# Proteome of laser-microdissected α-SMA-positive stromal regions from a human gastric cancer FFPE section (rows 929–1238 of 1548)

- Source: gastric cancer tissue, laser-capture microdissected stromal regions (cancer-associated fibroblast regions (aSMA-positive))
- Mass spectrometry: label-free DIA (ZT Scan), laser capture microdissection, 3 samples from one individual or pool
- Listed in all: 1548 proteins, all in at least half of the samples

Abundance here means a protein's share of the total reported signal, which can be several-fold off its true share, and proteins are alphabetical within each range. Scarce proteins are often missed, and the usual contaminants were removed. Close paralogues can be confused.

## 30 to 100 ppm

| symbol | accession | protein name |
| --- | --- | --- |
| AARS1 | P49588 | Alanine--tRNA ligase, cytoplasmic |
| ACADM | P11310 | Medium-chain specific acyl-CoA dehydrogenase, mitochondrial |
| ACIN1 | Q9UKV3 | Apoptotic chromatin condensation inducer in the nucleus |
| ACLY | P53396 | ATP-citrate synthase |
| ACSL1 | P33121 | Long-chain-fatty-acid--CoA ligase 1 |
| ADD1 | P35611 | Alpha-adducin |
| ADD3 | Q9UEY8 | Gamma-adducin |
| ADRM1 | Q16186 | Proteasomal ubiquitin receptor ADRM1 |
| AEBP1 | Q8IUX7 | Adipocyte enhancer-binding protein 1 |
| AFG3L2 | Q9Y4W6 | Mitochondrial inner membrane m-AAA protease component AFG3L2 |
| AHCYL1/AHCYL2 | O43865 | S-adenosylhomocysteine hydrolase-like protein 1 |
| AIFM1 | O95831 | Apoptosis-inducing factor 1, mitochondrial |
| AIP | O00170 | AH receptor-interacting protein |
| AK1 | P00568 | Adenylate kinase isoenzyme 1 |
| AKR1B10 | O60218 | Aldo-keto reductase family 1 member B10 |
| ALAD | P13716 | Delta-aminolevulinic acid dehydratase |
| ANP32A | P39687 | Acidic leucine-rich nuclear phosphoprotein 32 family member A |
| ANP32E | Q9BTT0 | Acidic leucine-rich nuclear phosphoprotein 32 family member E |
| AP1B1 | Q10567 | AP-1 complex subunit beta-1 |
| AP1G1 | O43747 | AP-1 complex subunit gamma-1 |
| AP2A1 | O95782 | AP-2 complex subunit alpha-1 |
| APEX1 | P27695 | DNA repair nuclease/redox regulator APEX1 |
| API5 | Q9BZZ5 | Apoptosis inhibitor 5 |
| APOL2 | Q9BQE5 | Apolipoprotein L2 |
| APRT | P07741 | Adenine phosphoribosyltransferase |
| ARHGDIA | P52565 | Rho GDP-dissociation inhibitor 1 |
| ARHGEF1 | Q92888 | Rho guanine nucleotide exchange factor 1 |
| ARHGEF2 | Q92974 | Rho guanine nucleotide exchange factor 2 |
| ARL1 | P40616 | ADP-ribosylation factor-like protein 1 |
| ARPC5L | Q9BPX5 | Actin-related protein 2/3 complex subunit 5-like protein |
| ASPH | Q12797 | Aspartyl/asparaginyl beta-hydroxylase |
| ATL3 | Q6DD88 | Atlastin-3 |
| ATP5F1D | P30049 | ATP synthase F(1) complex subunit delta, mitochondrial |
| ATP5ME | P56385 | ATP synthase F(0) complex subunit e, mitochondrial |
| ATP5PD | O75947 | ATP synthase peripheral stalk subunit d, mitochondrial |
| ATP6V0A1 | Q93050 | V-type proton ATPase 116 kDa subunit a 1 |
| BCAP31 | P51572 | B-cell receptor-associated protein 31 |
| BRK1 | Q8WUW1 | Protein BRICK1 |
| C1QBP | Q07021 | Complement component 1 Q subcomponent-binding protein, mitochondrial |
| C7 | P10643 | Complement component C7 |
| CACYBP | Q9HB71 | Calcyclin-binding protein |
| CAST | P20810 | Calpastatin |
| CAVIN3 | Q969G5 | Caveolae-associated protein 3 |
| CD14 | P08571 | Monocyte differentiation antigen CD14 |
| CD59 | P13987 | CD59 glycoprotein |
| CD74 | P04233 | HLA class II histocompatibility antigen gamma chain |
| CFH | P08603 | Complement factor H |
| CHCHD3 | Q9NX63 | MICOS complex subunit MIC19 |
| CHST14 | Q8NCH0 | Carbohydrate sulfotransferase 14 |
| CKB | P12277 | Creatine kinase B-type |
| CLIC4 | Q9Y696 | Chloride intracellular channel protein 4 |
| COASY | Q13057 | Bifunctional coenzyme A synthase |
| COPE | O14579 | Coatomer subunit epsilon |
| COPS4 | Q9BT78 | COP9 signalosome complex subunit 4 |
| COX4I1 | P13073 | Cytochrome c oxidase subunit 4 isoform 1, mitochondrial |
| COX5A | P20674 | Cytochrome c oxidase subunit 5A, mitochondrial |
| COX7A2 | P14406 | Cytochrome c oxidase subunit 7A2, mitochondrial |
| CP | P00450 | Ceruloplasmin |
| CPSF1 | Q10570 | Cleavage and polyadenylation specificity factor subunit 1 |
| CR2 | P20023 | Complement receptor type 2 |
| CRABP2 | P29373 | Cellular retinoic acid-binding protein 2 |
| CSK | P41240 | Tyrosine-protein kinase CSK |
| CTNND1 | O60716 | Catenin delta-1 |
| CTSH | P09668 | Pro-cathepsin H |
| CTSZ | Q9UBR2 | Cathepsin Z |
| CUTA | O60888 | Protein CutA |
| CYRIB | Q9NUQ9 | CYFIP-related Rac1 interactor B |
| DAG1 | Q14118 | Dystroglycan 1 |
| DBN1 | Q16643 | Drebrin |
| DECR1 | Q16698 | 2,4-dienoyl-CoA reductase [(3E)-enoyl-CoA-producing], mitochondrial |
| DEK | P35659 | Protein DEK |
| DHX15 | O43143 | ATP-dependent RNA helicase DHX15 |
| DIAPH1 | O60610 | Protein diaphanous homolog 1 |
| DLD | P09622 | Dihydrolipoyl dehydrogenase, mitochondrial |
| DNAJC11 | Q9NVH1 | DnaJ homolog subfamily C member 11 |
| DNPEP | Q9ULA0 | Aspartyl aminopeptidase |
| DYNLRB2/DYNLRB1 | Q8TF09 | Dynein light chain roadblock-type 2 |
| ECH1 | Q13011 | Delta(3,5)-Delta(2,4)-dienoyl-CoA isomerase, mitochondrial |
| EEF1E1 | O43324 | Eukaryotic translation elongation factor 1 epsilon-1 |
| EIF2S1 | P05198 | Eukaryotic translation initiation factor 2 subunit 1 |
| EIF3B | P55884 | Eukaryotic translation initiation factor 3 subunit B |
| EIF3CL/EIF3C | B5ME19 | Eukaryotic translation initiation factor 3 subunit C-like protein |
| EIF3F | O00303 | Eukaryotic translation initiation factor 3 subunit F |
| EIF3G | O75821 | Eukaryotic translation initiation factor 3 subunit G |
| EIF3I | Q13347 | Eukaryotic translation initiation factor 3 subunit I |
| EIF3L | Q9Y262 | Eukaryotic translation initiation factor 3 subunit L |
| EIF4G1 | Q04637 | Eukaryotic translation initiation factor 4 gamma 1 |
| EIF4H | Q15056 | Eukaryotic translation initiation factor 4H |
| EIF5 | P55010 | Eukaryotic translation initiation factor 5 |
| ENDOD1 | O94919 | Endonuclease domain-containing 1 protein |
| ENSEMBL:ENSBTAP00000018574 | ENSEMBL:ENSBTAP00000018574 |  |
| EPB41L2 | O43491 | Band 4.1-like protein 2 |
| ERAP1 | Q9NZ08 | Endoplasmic reticulum aminopeptidase 1 |
| ERH | P84090 | Enhancer of rudimentary homolog |
| ESD | P10768 | S-formylglutathione hydrolase |
| ETF1 | P62495 | Eukaryotic peptide chain release factor subunit 1 |
| ETFA | P13804 | Electron transfer flavoprotein subunit alpha, mitochondrial |
| ETFB | P38117 | Electron transfer flavoprotein subunit beta |
| FASN | P49327 | Fatty acid synthase |
| FERMT3 | Q86UX7 | Fermitin family homolog 3 |
| FH | P07954 | Fumarate hydratase, mitochondrial |
| FKBP10 | Q96AY3 | Peptidyl-prolyl cis-trans isomerase FKBP10 |
| FKBP1A | P62942 | Peptidyl-prolyl cis-trans isomerase FKBP1A |
| FLOT1 | O75955 | Flotillin-1 |
| FN3KRP | Q9HA64 | Ketosamine-3-kinase |
| FSCN1 | Q16658 | Fascin |
| FUS | P35637 | RNA-binding protein FUS |
| GALK1 | P51570 | Galactokinase |
| GART | P22102 | Trifunctional purine biosynthetic protein adenosine-3 |
| GBE1 | Q04446 | 1,4-alpha-glucan-branching enzyme |
| GDI1 | P31150 | Rab GDP dissociation inhibitor alpha |
| GFPT1 | Q06210 | Glutamine--fructose-6-phosphate aminotransferase [isomerizing] 1 |
| GFUS | Q13630 | GDP-L-fucose synthase |
| GLG1 | Q92896 | Golgi apparatus protein 1 |
| GLOD4 | Q9HC38 | Glyoxalase domain-containing protein 4 |
| GMPPB | Q9Y5P6 | Mannose-1-phosphate guanylyltransferase catalytic subunit beta |
| GNA13 | Q14344 | Guanine nucleotide-binding protein subunit alpha-13 |
| GNAS | P63092 | Guanine nucleotide-binding protein G(s) subunit alpha isoforms short |
| GRB2 | P62993 | Growth factor receptor-bound protein 2 |
| GYG1 | P46976 | Glycogenin-1 |
| GZMK | P49863 | Granzyme K |
| H3-3A | P84243 | Histone H3.3 |
| HDAC1/HDAC2 | Q13547 | Histone deacetylase 1 |
| HEXA | P06865 | Beta-hexosaminidase subunit alpha |
| HLA-C | P10321 | HLA class I histocompatibility antigen, C alpha chain |
| HLA-DQB1 | P01920 | HLA class II histocompatibility antigen, DQ beta 1 chain |
| HLA-DRA | P01903 | HLA class II histocompatibility antigen, DR alpha chain |
| HMGB1 | P09429 | High mobility group protein B1 |
| HMGB2 | P26583 | High mobility group protein B2 |
| HNRNPA1 | P09651 | Heterogeneous nuclear ribonucleoprotein A1 |
| HNRNPD | Q14103 | Heterogeneous nuclear ribonucleoprotein D0 |
| HNRNPF | P52597 | Heterogeneous nuclear ribonucleoprotein F |
| HNRNPH2 | P55795 | Heterogeneous nuclear ribonucleoprotein H2 |
| HNRNPH3 | P31942 | Heterogeneous nuclear ribonucleoprotein H3 |
| HPCAL1/NCALD/HPCA | P37235 | Hippocalcin-like protein 1 |
| HRG | P04196 | Histidine-rich glycoprotein |
| IDH3A | P50213 | Isocitrate dehydrogenase [NAD] subunit alpha, mitochondrial |
| IGLV3-25 | P01717 | Immunoglobulin lambda variable 3-25 |
| IL16 | Q14005 | Pro-interleukin-16 |
| ILF2 | Q12905 | Interleukin enhancer-binding factor 2 |
| ILF3 | Q12906 | Interleukin enhancer-binding factor 3 |
| IMMT | Q16891 | MICOS complex subunit MIC60 |
| ITGB2 | P05107 | Integrin beta-2 |
| IVD | P26440 | Isovaleryl-CoA dehydrogenase, mitochondrial |
| KHDRBS1 | Q07666 | KH domain-containing, RNA-binding, signal transduction-associated protein 1 |
| KLK11 | Q9UBX7 | Kallikrein-11 |
| LAMTOR1 | Q6IAA8 | Ragulator complex protein LAMTOR1 |
| LARS1 | Q9P2J5 | Leucine--tRNA ligase, cytoplasmic |
| LBR | Q14739 | Delta(14)-sterol reductase LBR |
| LGALS4 | P56470 | Galectin-4 |
| LONP1 | P36776 | Lon protease homolog, mitochondrial |
| LRP1 | Q07954 | Prolow-density lipoprotein receptor-related protein 1 |
| LSM8 | O95777 | U6 snRNA-associated Sm-like protein LSm8 |
| LTA4H | P09960 | Leukotriene A-4 hydrolase |
| LTBP3 | Q9NS15 | Latent-transforming growth factor beta-binding protein 3 |
| LXN | Q9BS40 | Latexin |
| LY6D | Q14210 | Lymphocyte antigen 6D |
| LYPLA1 | O75608 | Acyl-protein thioesterase 1 |
| LYPLA2 | O95372 | Acyl-protein thioesterase 2 |
| MAP4 | P27816 | Microtubule-associated protein 4 |
| MAT2A | P31153 | S-adenosylmethionine synthase isoform type-2 |
| MAT2B | Q9NZL9 | Methionine adenosyltransferase 2 subunit beta |
| MBNL1 | Q9NR56 | Muscleblind-like protein 1 |
| MTDH | Q86UE4 | Protein LYRIC |
| MYOF | Q9NZM1 | Myoferlin |
| NAP1L1 | P55209 | Nucleosome assembly protein 1-like 1 |
| NAPRT | Q6XQN6 | Nicotinate phosphoribosyltransferase |
| NARS1 | O43776 | Asparagine--tRNA ligase, cytoplasmic |
| NDUFA9 | Q16795 | NADH dehydrogenase [ubiquinone] 1 alpha subcomplex subunit 9, mitochondrial |
| NDUFB10 | O96000 | NADH dehydrogenase [ubiquinone] 1 beta subcomplex subunit 10 |
| NDUFS2 | O75306 | NADH dehydrogenase [ubiquinone] iron-sulfur protein 2, mitochondrial |
| NDUFS3 | O75489 | NADH dehydrogenase [ubiquinone] iron-sulfur protein 3, mitochondrial |
| NDUFV1 | P49821 | NADH dehydrogenase [ubiquinone] flavoprotein 1, mitochondrial |
| NHERF1 | O14745 | Na(+)/H(+) exchange regulatory cofactor NHE-RF1 |
| NIBAN2 | Q96TA1 | Protein Niban 2 |
| NIT2 | Q9NQR4 | Omega-amidase NIT2 |
| NOP58 | Q9Y2X3 | Nucleolar protein 58 |
| NSFL1C | Q9UNZ2 | NSFL1 cofactor p47 |
| NUCB1 | Q02818 | Nucleobindin-1 |
| NUDT21 | O43809 | Cleavage and polyadenylation specificity factor subunit 5 |
| ORM1 | P02763 | Alpha-1-acid glycoprotein 1 |
| PABPC4 | Q13310 | Polyadenylate-binding protein 4 |
| PABPN1 | Q86U42 | Polyadenylate-binding protein 2 |
| PAICS | P22234 | Bifunctional phosphoribosylaminoimidazole carboxylase/phosphoribosylaminoimidazole succinocarboxamide synthetase |
| PARP1 | P09874 | Poly [ADP-ribose] polymerase 1 |
| PAXX | Q9BUH6 | Protein PAXX |
| PDCD10 | Q9BUL8 | Programmed cell death protein 10 |
| PEA15 | Q15121 | Astrocytic phosphoprotein PEA-15 |
| PIP4K2A | P48426 | Phosphatidylinositol 5-phosphate 4-kinase type-2 alpha |
| PKP3 | Q9Y446 | Plakophilin-3 |
| PLIN3 | O60664 | Perilipin-3 |
| PNP | P00491 | Purine nucleoside phosphorylase |
| PPME1 | Q9Y570 | Protein phosphatase methylesterase 1 |
| PPP1CA | P62136 | Serine/threonine-protein phosphatase PP1-alpha catalytic subunit |
| PPP1R18 | Q6NYC8 | Phostensin |
| PPP3CB | P16298 | Serine/threonine-protein phosphatase 2B catalytic subunit beta isoform |
| PRG3 | Q9Y2Y8 | Proteoglycan 3 |
| PRKCSH | P14314 | Glucosidase 2 subunit beta |
| PRPF19 | Q9UMS4 | Pre-mRNA-processing factor 19 |
| PRPF8 | Q6P2Q9 | Pre-mRNA-processing-splicing factor 8 |
| PSMB5 | P28074 | Proteasome subunit beta type-5 |
| PSMB9 | P28065 | Proteasome subunit beta type-9 |
| PSMC3 | P17980 | 26S proteasome regulatory subunit 6A |
| PSMC5 | P62195 | 26S proteasome regulatory subunit 8 |
| PSMD12 | O00232 | 26S proteasome non-ATPase regulatory subunit 12 |
| PSMD13 | Q9UNM6 | 26S proteasome non-ATPase regulatory subunit 13 |
| PSMD6 | Q15008 | 26S proteasome non-ATPase regulatory subunit 6 |
| PSME2 | Q9UL46 | Proteasome activator complex subunit 2 |
| PSME3 | P61289 | Proteasome activator complex subunit 3 |
| PTGFRN | Q9P2B2 | Prostaglandin F2 receptor negative regulator |
| PTPN1 | P18031 | Tyrosine-protein phosphatase non-receptor type 1 |
| PURA | Q00577 | Transcriptional activator protein Pur-alpha |
| Q1RMK2 | Q1RMK2 |  |
| RAB1B | Q9H0U4 | Ras-related protein Rab-1B |
| RAB27B/RAB27A | O00194 | Ras-related protein Rab-27B |
| RAB6A | P20340 | Ras-related protein Rab-6A |
| RALY | Q9UKM9 | RNA-binding protein Raly |
| RAP2B | P61225 | Ras-related protein Rap-2b |
| RBM14 | Q96PK6 | RNA-binding protein 14 |
| RCC2 | Q9P258 | Protein RCC2 |
| RHOG | P84095 | Rho-related GTP-binding protein RhoG |
| RIC8A | Q9NPQ8 | Chaperone Ric-8A |
| RNASE7 | Q9H1E1 | Ribonuclease 7 |
| RNF213 | Q63HN8 | E3 ubiquitin-protein ligase RNF213 |
| RPL11 | P62913 | Large ribosomal subunit protein uL5 |
| RPL12 | P30050 | Large ribosomal subunit protein uL11 |
| RPL21 | P46778 | Large ribosomal subunit protein eL21 |
| RPL24 | P83731 | Large ribosomal subunit protein eL24 |
| RPL28 | P46779 | Large ribosomal subunit protein eL28 |
| RPL3 | P39023 | Large ribosomal subunit protein uL3 |
| RPL36 | Q9Y3U8 | Large ribosomal subunit protein eL36 |
| RPL36A | P83881 | Large ribosomal subunit protein eL42 |
| RPL4 | P36578 | Large ribosomal subunit protein uL4 |
| RPL9 | P32969 | Large ribosomal subunit protein uL6 |
| RPLP2 | P05387 | Large ribosomal subunit protein P2 |
| RPS21 | P63220 | Small ribosomal subunit protein eS21 |
| RPS28 | P62857 | Small ribosomal subunit protein eS28 |
| RPS29 | P62273 | Small ribosomal subunit protein uS14 |
| RUVBL1 | Q9Y265 | RuvB-like 1 |
| RUVBL2 | Q9Y230 | RuvB-like 2 |
| S100A16 | Q96FQ6 | Protein S100-A16 |
| SACM1L | Q9NTJ5 | Phosphatidylinositol-3-phosphatase SAC1 |
| SAR1A | Q9NR31 | Small COPII coat GTPase SAR1A |
| SARNP | P82979 | SAP domain-containing ribonucleoprotein |
| SARS1 | P49591 | Serine--tRNA ligase, cytoplasmic |
| SART3 | Q15020 | Spliceosome associated factor 3, U4/U6 recycling protein |
| SCRN1 | Q12765 | Secernin-1 |
| SEC11C | Q9BY50 | Signal peptidase complex catalytic subunit SEC11C |
| SEC24C | P53992 | Protein transport protein Sec24C |
| SEPTIN1 | Q8WYJ6 | Septin-1 |
| SEPTIN7 | Q16181 | Septin-7 |
| SEPTIN9 | Q9UHD8 | Septin-9 |
| SERPINE2 | P07093 | Glia-derived nexin |
| SERPINF1 | P36955 | Pigment epithelium-derived factor |
| SET | Q01105 | Protein SET |
| SF1 | Q15637 | Splicing factor 1 |
| SF3B1 | O75533 | Splicing factor 3B subunit 1 |
| SF3B2 | Q13435 | Splicing factor 3B subunit 2 |
| SGCD | Q92629 | Delta-sarcoglycan |
| SH3BGRL | O75368 | Adapter SH3BGRL |
| SLC25A1 | P53007 | Tricarboxylate transport protein, mitochondrial |
| SLC25A11 | Q02978 | Mitochondrial 2-oxoglutarate/malate carrier protein |
| SLC25A13 | Q9UJS0 | Electrogenic aspartate/glutamate antiporter SLC25A13, mitochondrial |
| SLC25A6 | P12236 | ADP/ATP translocase 3 |
| SMC1A | Q14683 | Structural maintenance of chromosomes protein 1A |
| SNRNP200 | O75643 | U5 small nuclear ribonucleoprotein 200 kDa helicase |
| SNRPA | P09012 | U1 small nuclear ribonucleoprotein A |
| SNRPD1 | P62314 | Small nuclear ribonucleoprotein Sm D1 |
| SNRPE | P62304 | Small nuclear ribonucleoprotein E |
| SNRPGP15/SNRPG | A8MWD9 | Putative small nuclear ribonucleoprotein G-like protein 15 |
| SNU13 | P55769 | NHP2-like protein 1 |
| SNX2 | O60749 | Sorting nexin-2 |
| SORD | Q00796 | Sorbitol dehydrogenase |
| SPR | P35270 | Sepiapterin reductase |
| SQOR | Q9Y6N5 | Sulfide:quinone oxidoreductase, mitochondrial |
| SSRP1 | Q08945 | FACT complex subunit SSRP1 |
| STOML2 | Q9UJZ1 | Stomatin-like protein 2, mitochondrial |
| STT3B | Q8TCJ2 | Dolichyl-diphosphooligosaccharide--protein glycosyltransferase subunit STT3B |
| SUCLG2 | Q96I99 | Succinate--CoA ligase [GDP-forming] subunit beta, mitochondrial |
| SUN2 | Q9UH99 | SUN domain-containing protein 2 |
| SYNCRIP | O60506 | Heterogeneous nuclear ribonucleoprotein Q |
| SYNGR2 | O43760 | Synaptogyrin-2 |
| TAP2 | Q03519 | Antigen peptide transporter 2 |
| TBCA | O75347 | Tubulin-specific chaperone A |
| TBCB | Q99426 | Tubulin-folding cofactor B |
| TIA1/TIAL1 | P31483 | Cytotoxic granule associated RNA binding protein TIA1 |
| TINAGL1 | Q9GZM7 | Tubulointerstitial nephritis antigen-like |
| TMED10 | P49755 | Transmembrane emp24 domain-containing protein 10 |
| TMED2 | Q15363 | Transmembrane emp24 domain-containing protein 2 |
| TMSB10 | P63313 | Thymosin beta-10 |
| TMSB4X | P62328 | Thymosin beta-4 |
| TMX1 | Q9H3N1 | Thioredoxin-related transmembrane protein 1 |
| TNPO2 | O14787 | Transportin-2 |
| TOR1AIP1 | Q5JTV8 | Torsin-1A-interacting protein 1 |
| TRIM28 | Q13263 | Transcription intermediary factor 1-beta |
| TSTD1 | Q8NFU3 | Thiosulfate:glutathione sulfurtransferase |
| TUBB3 | Q13509 | Tubulin beta-3 chain |
| TWF2 | Q6IBS0 | Twinfilin-2 |
| TXNDC17 | Q9BRA2 | Thioredoxin domain-containing protein 17 |
| TXNRD1 | Q16881 | Thioredoxin reductase 1, cytoplasmic |
| U2AF2 | P26368 | Splicing factor U2AF 65 kDa subunit |
| UBA2 | Q9UBT2 | SUMO-activating enzyme subunit 2 |
| UGDH | O60701 | UDP-glucose 6-dehydrogenase |
| UQCRFS1 | P47985 | Cytochrome b-c1 complex subunit Rieske, mitochondrial |
| UQCRQ | O14949 | Cytochrome b-c1 complex subunit 8 |
| USP5 | P45974 | Ubiquitin carboxyl-terminal hydrolase 5 |
| UTRN | P46939 | Utrophin |
| VPS26A | O75436 | Vacuolar protein sorting-associated protein 26A |
| WHAMM | Q8TF30 | WASP homolog-associated protein with actin, membranes and microtubules |
| YWHAQ | P27348 | 14-3-3 protein theta |